# Small molecules identified in human stool by reversed-phase LC-MS/MS

Human stool samples were extracted with methanol and analysed by C18 reversed-phase liquid chromatography coupled to tandem mass spectrometry in positive ion mode. The samples include stool from people grouped by their response to oral rotavirus vaccination. Compounds were named by matching fragment spectra to reference libraries, which captures only part of what stool contains.

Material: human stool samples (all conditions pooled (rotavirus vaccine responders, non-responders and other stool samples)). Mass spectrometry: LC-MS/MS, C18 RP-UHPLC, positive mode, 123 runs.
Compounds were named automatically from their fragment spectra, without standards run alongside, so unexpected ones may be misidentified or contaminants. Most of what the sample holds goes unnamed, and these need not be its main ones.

Metabolite	Runs found in
Tyrosyl-proline	41/123
N,N'-Diacetylcadaverine	30/123
Indolelactic acid	27/123
Tyrosine	21/123
Tryptophan	13/123
Phenylalanine	10/123

Many of these compounds come from amino acids, and several are typical products of gut bacteria. Indolelactic acid is a microbial breakdown product of tryptophan, and N,N'-diacetylcadaverine derives from cadaverine, which bacteria make by decarboxylating lysine. Tyrosyl-proline is a dipeptide that may come from incomplete digestion of dietary or host protein.